== Mus musculus Zfp936 (Zinc finger protein 936) ==

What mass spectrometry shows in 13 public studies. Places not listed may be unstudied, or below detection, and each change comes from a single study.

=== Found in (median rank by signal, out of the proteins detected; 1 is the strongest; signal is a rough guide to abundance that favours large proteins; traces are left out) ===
• peritoneal fluid: rank 83 of 160 (1 study)
• CGR8 cells: rank 1400 of 6000 (1 study)
• embryonic stem cells: rank 3300 of 6800 (5 studies, 2400 to 4300)
• pluripotent stem cells: rank 4500 of 7000 (1 study)

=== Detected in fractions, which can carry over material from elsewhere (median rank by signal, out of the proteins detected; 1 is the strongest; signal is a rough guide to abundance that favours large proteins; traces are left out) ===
• embryonic stem cells, nucleus: rank 540 of 3100 (1 study)
• embryonic stem cells, chromatin: rank 1800 of 6100 (2 studies, 1200 to 2400)

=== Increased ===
• 2iL to serum/LIF for 1 day vs 2iL — mouse E14Tg2a embryonic stem cells — 1.7-fold (n=3)

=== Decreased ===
• 72 h of epiblast-like cell induction vs untreated — mouse embryonic stem cells (E14TG2a) differentiated towards epiblast-like cells — 3.2-fold (n=4)
• epiblast-like stem cells (72 h) vs 2iL ground state — mouse E14Tg2a embryonic stem cells — 2-fold (n=3)
• 2iL to serum/LIF for 7 days vs 2iL — mouse E14Tg2a embryonic stem cells — 2.3-fold (n=3)
• epiblast-like cells (48 h differentiation) vs naive embryonic stem cells, both wild type — epiblast-like cells differentiated for 48 h from mouse J1 embryonic stem cells vs naive mouse J1 embryonic stem cells cultured in 2i/LIF — 2-fold (n=3)

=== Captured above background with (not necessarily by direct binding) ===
• Mta2-GFP pull-down vs untagged control pull-down, both after Mbd3 deletion — anti-GFP pull-downs from nuclear extracts of mouse E14 embryonic stem cells — quantified only in Mta2 bait Mbd3 deleted (n=3, technical repeats)